atpB – ATP synthase subunit a in Pseudomonas aeruginosa

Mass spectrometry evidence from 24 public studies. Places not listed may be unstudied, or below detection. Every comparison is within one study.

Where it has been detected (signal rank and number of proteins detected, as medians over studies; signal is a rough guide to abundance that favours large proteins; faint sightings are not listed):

- intracellular in epithelial cells (Pseudomonas aeruginosa with Homo sapiens): no. 320 of 4200 (1 study)
- cultured cells: no. 410 of 2700 (19 studies, middle half 360 to 610)
- cultured cells (Pseudomonas aeruginosa with Pseudomonas phage WCHPA-P1): no. 750 of 3400 (1 study)
- cultured cells (Pseudomonas aeruginosa with Pseudomonas phage phiKZ): no. 790 of 3000 (2 studies, 280 to 1300)

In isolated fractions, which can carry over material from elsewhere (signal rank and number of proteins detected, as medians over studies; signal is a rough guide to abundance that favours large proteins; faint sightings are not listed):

- cultured cells, extracellular vesicles: no. 530 of 1800 (1 study)
- cultured cells, membranes: no. 810 of 3600 (1 study)

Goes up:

- Pseudomonas aeruginosa PA14 cells grown in metal-replete chemically defined medium | 10 µM calprotectin vs untreated | 7.7-fold (n=5)
- Pseudomonas aeruginosa clinical isolate LESB58 grown in cation-adjusted Mueller-Hinton broth | carbenicillin (4 h) vs untreated 4 h control | 2-fold (n=4)
- Pseudomonas aeruginosa PA14 liquid cultures | 3 h vs 1 h of growth | 2.3-fold (n=4)

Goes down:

- Pseudomonas aeruginosa PAO1 cells | 10 µM D3 vs DMSO | 2.1-fold (n=4)